== spata20, Spermatogenesis-associated 20, Danio rerio ==

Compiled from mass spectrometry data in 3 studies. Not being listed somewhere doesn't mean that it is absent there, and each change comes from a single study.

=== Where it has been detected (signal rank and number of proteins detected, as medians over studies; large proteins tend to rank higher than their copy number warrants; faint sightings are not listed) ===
- ventricle: #1800 of 5000 (1 study)
- atrium: #2000 of 5300 (1 study)
- sperm: #2800 of 4700 (1 study)

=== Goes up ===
- zebrafish PAC2 embryonic cell line cultured cells; day 14 (stationary phase) vs day 8 (exponential phase): 1.7x (n=4)
- zebrafish PAC2 embryonic cell line cultured cells; day 28 (late stationary phase) vs day 4 (early exponential phase): 2x (n=3)
- zebrafish PAC2 embryonic cell line cultured cells; day 18 (early stationary phase) vs day 7 (mid-exponential phase): 2.4x (n=3)